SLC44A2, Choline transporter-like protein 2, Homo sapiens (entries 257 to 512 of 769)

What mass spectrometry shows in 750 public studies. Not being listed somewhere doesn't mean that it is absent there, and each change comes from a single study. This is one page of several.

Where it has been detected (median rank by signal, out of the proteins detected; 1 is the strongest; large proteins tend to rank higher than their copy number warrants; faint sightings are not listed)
- ovarian carcinoma — no. 2100 of 4400 (1 study)
- HUVEC — no. 2700 of 7500 (4 studies, 1100 to 3100)
- HGEK-16 gingival keratinocytes (Homo sapiens with Aggregatibacter aphrophilus) — no. 1800 of 3300 (1 study)
- epithelium overlying fibroblastic foci — no. 1600 of 2500 (1 study)
- HGEK-16 gingival keratinocytes (Homo sapiens with Aggregatibacter aphrophilus with Aggregatibacter actinomycetemcomitans) — no. 1800 of 3300 (1 study)
- BxPC-3 cells — no. 1800 of 3400 (2 studies)
- Tig120 fibroblasts — no. 1900 of 3500 (1 study)
- pancreas — no. 2500 of 6200 (3 studies, 1000 to 2600)
- LS174T cells — no. 2500 of 6000 (1 study)
- retinal pigment epithelium — no. 2700 of 7100 (1 study)
- SEM cells — no. 2900 of 8100 (1 study)
- nasal epithelium ALI culture (Homo sapiens with Severe acute respiratory syndrome coronavirus 2) — no. 2100 of 4300 (1 study)
- pancreatic stroma — no. 2400 of 5300 (1 study)
- fibroblastic foci — no. 1700 of 2700 (1 study)
- VCaP cells — no. 2600 of 6300 (2 studies)
- brown adipocytes — no. 1800 of 3100 (1 study)
- skin — no. 2000 of 3700 (7 studies, 1600 to 2700)
- myoblasts (Homo sapiens with Zika virus) — no. 1900 of 3300 (1 study)
- NCI-H292 cells — no. 2600 of 6000 (1 study)
- MDA-MB-231 cells — no. 2700 of 6200 (13 studies, middle half 2400 to 3300)
- fibroblasts (Homo sapiens with Human betaherpesvirus 5) — no. 2800 of 6900 (1 study)
- myoblasts — no. 2000 of 3400 (1 study)
- WI-38 cells — no. 1700 of 2500 (1 study)
- liver metastasis — no. 2800 of 7000 (1 study)
- LGG275 astrocytoma cells — no. 2500 of 5300 (1 study)
- kidney organoids — no. 2100 of 3800 (2 studies, 2000 to 2200)
- HFFF-TERT fibroblasts (Homo sapiens with human cytomegalovirus) — no. 2600 of 5800 (1 study)
- exocrine pancreas parenchyma — no. 2600 of 5900 (1 study)
- Expi293F cells — no. 2000 of 3400 (1 study)
- Panc 10.05 cells — no. 2500 of 5500 (1 study)
- pelvis bone marrow — no. 2600 of 5500 (1 study)
- breast — no. 2700 of 5900 (3 studies, 1800 to 2800)
- GSC456 glioblastoma stem cells — no. 2900 of 7000 (1 study)
- dermal lymphatic endothelial cells — no. 2400 of 4600 (1 study)
- HFFF-TERT fibroblasts (Homo sapiens with Vaccinia virus) — no. 2900 of 6900 (2 studies, 1800 to 4000)
- BeWo b30 cells — no. 2200 of 4000 (1 study)
- luminal progenitor cells — no. 2700 of 5800 (1 study)
- microglia — no. 3000 of 7200 (1 study)
- induced pluripotent stem cells — no. 3000 of 7500 (12 studies, middle half 2400 to 3400)
- cholangiocytes — no. 3000 of 7500 (1 study)
- paraganglioma — no. 2100 of 3500 (1 study)
- NALM-6 cells — no. 3200 of 8100 (1 study)
- medulloblastoma — no. 3100 of 7700 (2 studies, 2200 to 4000)
- HFF cells infected with parasites (Toxoplasma gondii with Homo sapiens) — no. 2300 of 4000 (1 study)
- peripheral blood mononuclear cells — no. 2800 of 6100 (4 studies, 2200 to 3000)
- iPS cells — no. 3000 of 7100 (2 studies, 2900 to 3200)
- coronary artery endothelial cells — no. 2500 of 4800 (1 study)
- MCF10A cells — no. 2900 of 6300 (5 studies, 1000 to 3200)
- HFF-1 cells — no. 3100 of 7200 (2 studies, 3000 to 3100)
- patient-derived tumoroids — no. 2900 of 6600 (1 study)
- cytotrophoblast progenitor cells — no. 2000 of 2900 (1 study)
- SH-SY5Y cells — no. 3100 of 7500 (7 studies, 2100 to 4400)
- iPSC-derived neurons — no. 3000 of 6900 (5 studies, 2200 to 3900)
- embryoid bodies — no. 3100 of 7200 (1 study)
- MFM223 and MDA-MB-231 cells — no. 3000 of 6900 (1 study)
- Capan-2 cells — no. 2600 of 4900 (1 study)
- HT-29 cells — no. 3500 of 9100 (3 studies, 2200 to 4800)
- HFFF-TERT fibroblasts — no. 3100 of 6900 (2 studies, 2200 to 4000)
- skull bone marrow — no. 2400 of 4300 (1 study)
- synovial membrane — no. 3100 of 7000 (1 study)
- T cells — no. 2500 of 4600 (2 studies, 2400 to 2600)
- colorectal adenoma — no. 2700 of 5200 (2 studies, 2400 to 3000)
- RERF-LC-KJ cells — no. 2100 of 3300 (1 study)
- colon submucosa/wall — no. 2000 of 3000 (1 study)
- DKFZ-BT66 cells — no. 2800 of 5700 (1 study)
- high-grade glioma — no. 2500 of 4600 (1 study)
- skeletal muscle myotubes — no. 2200 of 3600 (1 study)
- LS180 cells — no. 4000 of 11000 (1 study)
- A431 cells — no. 3400 of 8000 (2 studies, 2700 to 4100)
- colon mucosa — no. 2600 of 4600 (2 studies, 2500 to 2700)
- MDA-MB-231-LM2 cells — no. 2900 of 5600 (1 study)
- cardiac fibroblasts — no. 2400 of 3900 (1 study)
- hCMEC/D3 cells — no. 2800 of 5500 (2 studies, 1600 to 4100)
- NCI-H1975 cells — no. 3400 of 7900 (1 study)
- SUM159PT cells — no. 2900 of 5600 (1 study)
- sperm — no. 2800 of 5000 (3 studies, 2200 to 3000)
- colorectal tumor — no. 3300 of 7000 (2 studies, 2800 to 3800)
- AC16 cells — no. 3200 of 6500 (2 studies, 2400 to 4000)
- cardiac organoids — no. 2800 of 5000 (2 studies, 2000 to 3600)
- melanoma — no. 3100 of 6100 (2 studies, 2700 to 3400)
- CD4+ T cells — no. 3500 of 7700 (2 studies, 2700 to 4300)
- SU.86.86 cells — no. 3500 of 7900 (1 study)
- fibroblasts (Homo sapiens with human cytomegalovirus) — no. 3200 of 6600 (1 study)
- DAOY cells — no. 3300 of 7000 (1 study)
- NIH:OVCAR-3 cells — no. 2800 of 4900 (1 study)
- iPSC-derived cardiac cells — no. 3300 of 6800 (1 study)
- OCI-Ly1 cells — no. 3600 of 7900 (1 study)
- 22Rv1 cells — no. 3100 of 6000 (5 studies, 2500 to 3600)
- iPSC-derived podocytes — no. 2400 of 3400 (1 study)
- UT-7 cells — no. 3100 of 5900 (1 study)
- SCC13 cells — no. 2700 of 4400 (1 study)
- EGI-1 cells — no. 3100 of 5800 (1 study)
- CD4+ CAR-T cells — no. 2900 of 5100 (1 study)
- Burkitt lymphoma tumor — no. 2900 of 4900 (1 study)
- LS1034 cells — no. 3700 of 7900 (1 study)
- Hs 578T cells — no. 3200 of 5800 (1 study)
- HCC1937 cells — no. 2600 of 4100 (1 study)
- fibroblasts (Homo sapiens with Murine respirovirus) — no. 3600 of 7300 (1 study)
- vertebra bone marrow — no. 3100 of 5400 (1 study)
- C-28/I2 cells — no. 2600 of 3800 (1 study)
- MIA PaCa-2 cells — no. 3500 of 6800 (5 studies, 2600 to 5800)
- liver — no. 3100 of 5400 (6 studies, 1500 to 4200)
- HSMM-C3 cells — no. 2700 of 4100 (1 study)
- SW480 cells — no. 3900 of 8500 (3 studies, 3800 to 5000)
- keratinocytes — no. 3000 of 4900 (1 study)
- iPSC-derived macrophages — no. 3300 of 6100 (2 studies, 2000 to 4700)
- HFFF-TERT fibroblasts (Homo sapiens with Human betaherpesvirus 5) — no. 3600 of 7000 (2 studies, 2500 to 4700)
- OVCAR-3 cells — no. 4000 of 8700 (2 studies, 3200 to 4800)
- SNU-C5 cells — no. 3900 of 8000 (1 study)
- prostate cancer cells — no. 4000 of 8400 (2 studies, 3000 to 4900)
- neural stem cells — no. 4000 of 8400 (2 studies, 3400 to 4500)
- lung tumor — no. 3300 of 5900 (2 studies, 3100 to 3600)
- SNU-C5 cells (Homo sapiens with Escherichia coli) — no. 4200 of 9100 (1 study)
- HCT116 cells — no. 3600 of 6700 (17 studies, middle half 3300 to 4000)
- TEX cells — no. 3600 of 6800 (1 study)
- kidney tubules — no. 3100 of 5000 (1 study)
- LNCaP AI cells — no. 3600 of 6700 (1 study)
- H441 cells — no. 3900 of 7700 (2 studies, 3500 to 4200)
- skin-derived mast cells — no. 2800 of 4100 (1 study)
- Huh7 cells — no. 3900 of 7400 (5 studies, 3100 to 6700)
- pancreatic neuroendocrine neoplasm — no. 3800 of 7000 (1 study)
- colon organoids — no. 3900 of 7500 (1 study)
- HFFF2 cells (Homo sapiens with Human betaherpesvirus 5) — no. 3800 of 6800 (1 study)
- endothelial cells — no. 3000 of 4300 (1 study)
- 1321N1 cells — no. 4800 of 11000 (1 study)
- OVCAR-8 cells — no. 3700 of 6300 (2 studies, 3200 to 4200)
- tumor — no. 3700 of 6200 (1 study)
- HFF-1 cells (Homo sapiens with Human betaherpesvirus 5) — no. 3300 of 5100 (1 study)
- 1BR3-hTERT cells — no. 4000 of 7400 (1 study)
- dermal microvascular endothelial cells — no. 3800 of 6500 (1 study)
- HPAF-II cells — no. 3400 of 4900 (1 study)
- A-498 cells — no. 4100 of 7400 (1 study)
- Merkel cell carcinoma xenograft tumor (Homo sapiens with Mus musculus) — no. 5000 of 11000 (1 study)
- intestinal organoid monolayers (Homo sapiens with microbial community) — no. 3900 of 6300 (1 study)
- KM12SM cells — no. 4000 of 6700 (1 study)
- tumor pericytes — no. 3700 of 5600 (1 study)
- A375 cells — no. 4200 of 7200 (2 studies, 3800 to 4700)
- Jurkat cells — no. 4100 of 6800 (3 studies, 3900 to 4200)
- pleura — no. 3800 of 5500 (1 study)
- jejunal mucosa — no. 4100 of 6400 (1 study)
- HEK293T cells — no. 5000 of 9600 (3 studies, 3900 to 7000)
- hESC-derived organoids — no. 4400 of 7200 (1 study)
- Ramos cells — no. 4200 of 6700 (2 studies, 4000 to 4400)
- cancer cell lines — no. 4200 of 6600 (1 study)
- hTERT RPE-1 cells — no. 4400 of 7100 (1 study)
- SK-MEL-28 cells — no. 5500 of 11000 (1 study)
- jejunal enterocytes — no. 4100 of 6200 (1 study)
- renal proximal tubular epithelial cells — no. 4600 of 7500 (1 study)
- CD8+ CAR-T cells — no. 4200 of 6400 (1 study)
- MOLT-4 cells — no. 4200 of 6100 (1 study)
- enteroids — no. 4300 of 6300 (1 study)
- HEK293 cells — no. 5000 of 8700 (4 studies, 3800 to 7600)
- SaOS-2 cells — no. 4600 of 7000 (1 study)
- BE(2)-C cells — no. 4800 of 7400 (1 study)
- glioma stem cells — no. 5200 of 8500 (2 studies, 4000 to 6500)
- EBC-1 cells — no. 4800 of 7100 (1 study)
- mesangial cells — no. 4700 of 6800 (1 study)
- renal proximal tubular epithelial cells (Homo sapiens with BK polyomavirus) — no. 5000 of 7500 (1 study)
- K562 cells — no. 5200 of 8100 (3 studies, 4100 to 5500)
- osteosarcoma cells — no. 4800 of 7100 (1 study)
- NCI-H660 cells — no. 5800 of 9500 (1 study)
- HepG2 cells — no. 5500 of 8500 (3 studies, 2200 to 6400)
- MEG-01 cells — no. 5200 of 7400 (1 study)
- mobilized peripheral blood CD34+ cells — no. 5500 of 8300 (1 study)
- NCI-H929 cells — no. 5600 of 8500 (1 study)
- SW1463 cells — no. 5800 of 8600 (1 study)

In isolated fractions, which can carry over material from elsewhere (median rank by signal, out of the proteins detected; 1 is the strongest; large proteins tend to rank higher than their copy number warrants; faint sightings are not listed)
- BJAB cells, cell surface — no. 4 of 940 (1 study)
- AGS cells, extracellular vesicles (Homo sapiens with Helicobacter pylori) — no. 8 of 1600 (1 study)
- AGS cells, extracellular vesicles — no. 9 of 1400 (1 study)
- B cells, cell surface (Homo sapiens with Human gammaherpesvirus 4) — no. 9 of 410 (1 study)
- B cells, cell surface — no. 10 of 380 (1 study)
- REH cells, cell surface — no. 35 of 2300 (1 study)
- BEL-1 cells, cell surface — no. 47 of 2300 (1 study)
- B-ALL cell lines, cell surface — no. 28 of 750 (1 study)
- KOPN-8 cells, cell surface — no. 50 of 2100 (1 study)
- CD4+ T cells, cell surface — no. 25 of 420 (1 study)
- HFFF-TERT fibroblasts, cell surface — no. 68 of 1900 (2 studies, 56 to 80)
- cerebrospinal fluid, extracellular vesicles — no. 35 of 470 (1 study)
- RS4;11 cells, cell surface — no. 83 of 2600 (1 study)
- glomerulus, cellular fraction — no. 80 of 2300 (1 study)
- pancreatic stellate cells, cell surface — no. 80 of 1800 (1 study)
- MCF10A cells, extracellular vesicles — no. 67 of 1000 (3 studies, 51 to 160)
- SH-SY5Y cells, cell surface — no. 100 of 2300 (1 study)
- SUP-B15 cells, cell surface — no. 100 of 2300 (1 study)
- MIA PaCa-2 cells, cell surface — no. 80 of 1300 (1 study)
- HF-TERT fibroblasts, cell surface (Homo sapiens with human cytomegalovirus) — no. 91 of 1700 (1 study)
- monocytes, cell surface — no. 51 of 500 (1 study)
- urine, extracellular vesicles — no. 86 of 1300 (6 studies, 32 to 340)
- SEM cells, cell surface — no. 120 of 2400 (1 study)
- glioma cells, extracellular vesicles — no. 85 of 980 (1 study)
- amniotic fluid, extracellular vesicles — no. 160 of 3400 (3 studies, 150 to 340)
- HaCaT cells, cell surface — no. 92 of 1100 (1 study)
- N/TERT keratinocytes, cell surface — no. 160 of 2800 (1 study)
- 786-O cells, extracellular vesicles — no. 80 of 690 (1 study)
- lung, extracellular vesicles — no. 140 of 1800 (1 study)
- TOM-1 cells, cell surface — no. 160 of 2300 (1 study)
- vascular smooth muscle cells, extracellular vesicles — no. 210 of 3900 (1 study)
- kidney tubulointerstitium, cellular fraction — no. 160 of 2000 (1 study)
- RL95-2 cells, extracellular vesicles — no. 140 of 1400 (1 study)
- MDA-MB-468 cells, culture medium — no. 190 of 2400 (1 study)
- natural killer cells, extracellular vesicles — no. 120 of 700 (1 study)
- prefrontal cortex, small extracellular vesicles — no. 98 of 440 (1 study)
- T128 cells, cell surface — no. 250 of 2800 (1 study)
- spinal cord, synaptoneurosomes — no. 380 of 5500 (1 study)
- Expi293F cells, extracellular vesicles — no. 280 of 2900 (1 study)
- PC-3 cells, extracellular vesicles — no. 160 of 1000 (3 studies, 140 to 770)
- LNCaP cells, extracellular vesicles — no. 330 of 3800 (1 study)
- CD14+ monocytes, cell surface — no. 120 of 500 (1 study)
- nasal epithelial cells, mucus — no. 350 of 4000 (1 study)
- EBV B lymphoblastoid cells, cell surface — no. 290 of 2700 (1 study)
- COLO 205 cells, extracellular vesicles — no. 260 of 2100 (1 study)
- MDA-MB-231 cells, extracellular vesicles — no. 260 of 1800 (4 studies, 93 to 390)
- BxPC-3 cells, extracellular vesicles — no. 160 of 650 (1 study)
- brain, extracellular vesicles — no. 300 of 2400 (2 studies, 300 to 310)
- regulatory T cells, extracellular vesicles — no. 180 of 840 (1 study)
- blood plasma, extracellular vesicles — no. 240 of 1500 (3 studies, 170 to 550)
- ascites, extracellular vesicles — no. 340 of 2900 (1 study)
- ARPE-19 cells, extracellular vesicles — no. 260 of 1700 (1 study)
- MCF-7 cells, extracellular vesicles — no. 310 of 2000 (4 studies, 180 to 550)
- bronchial epithelial cells, mucus — no. 440 of 4000 (1 study)
- BxPC-3 cells, extracellular vesicles (Homo sapiens with Rattus norvegicus) — no. 240 of 960 (1 study)
- HCT116 cells, extracellular vesicles — no. 320 of 1800 (1 study)
- BV-173 cells, cell surface — no. 390 of 2500 (1 study)
- cerebral cortex, microvessels — no. 600 of 6100 (1 study)
- OVCAR-8 cells, cell surface — no. 280 of 1300 (1 study)
- Caco-2 cells, extracellular vesicles — no. 330 of 1700 (1 study)
- P493-6 cells, membranes — no. 420 of 2700 (1 study)
- HCT116 cells, membranes — no. 500 of 3800 (1 study)
- endothelial cells, extracellular vesicles — no. 270 of 1100 (1 study)
- HT-1197 cells, amyloid fraction — no. 320 of 1500 (1 study)
- MRC-5 cells, membranes — no. 430 of 2800 (1 study)
- myoblasts, membranes — no. 470 of 3000 (1 study)
- PANC-1 cells, cell surface — no. 330 of 1400 (1 study)
- breast fibroblasts, extracellular vesicles — no. 380 of 1900 (1 study)
- saliva, extracellular vesicles — no. 300 of 1100 (1 study)
- trophectoderm stem cells, extracellular vesicles — no. 430 of 2300 (1 study)
- prefrontal cortex, large extracellular vesicles — no. 300 of 1100 (1 study)
- angular gyrus, Sarkosyl-soluble fraction — no. 610 of 4000 (1 study)
- plasma cells, cell surface — no. 580 of 3500 (1 study)
- 16HBE14o- cells, extracellular vesicles — no. 330 of 1200 (1 study)
- SK-OV-3 cells, extracellular vesicles — no. 350 of 1200 (1 study)
- glioblastoma cells, mitochondria-associated membranes — no. 880 of 7500 (1 study)
- DOK cells, migrasomes — no. 510 of 2300 (1 study)
- white matter, extracellular vesicles — no. 650 of 3500 (1 study)
- MCF7 cells, membrane and organelle fraction — no. 470 of 1800 (1 study)
- SK-BR-3 cells, membranes — no. 560 of 2500 (1 study)
- rhabdomyosarcoma cells, membranes — no. 660 of 3300 (1 study)
- cerebral cortex, synaptoneurosomes — no. 850 of 5400 (1 study)
- hippocampus, RIPA buffer extract — no. 760 of 4200 (1 study)
- ARPE-19 cells, early endosomes — no. 600 of 2600 (1 study)
- ARH-77 cells, cell surface — no. 600 of 2500 (1 study)
- angular gyrus, sarkosyl-insoluble fraction — no. 1100 of 7500 (1 study)
- brain white matter, myelin — no. 870 of 4600 (1 study)
- ASC52telo cells, extracellular vesicles — no. 800 of 3700 (1 study)
- HT-29 cells, extracellular vesicles — no. 680 of 2300 (1 study)
- metastatic melanoma tissue, extracellular vesicles — no. 1100 of 6000 (1 study)